PF3D7_0709100, Cg1 protein in Plasmodium falciparum

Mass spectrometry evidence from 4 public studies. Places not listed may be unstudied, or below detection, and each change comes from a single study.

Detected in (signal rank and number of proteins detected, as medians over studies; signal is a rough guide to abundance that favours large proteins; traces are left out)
• gametocytes: rank 1300 of 4300 (1 study)
• cultured cells (Plasmodium falciparum with Homo sapiens): rank 1200 of 2500 (1 study)
• asexual blood stage (Plasmodium falciparum with Homo sapiens): rank 2000 of 5900 (1 study)
• cultured cells: rank 1600 of 3800 (2 studies, 1600 to 1700)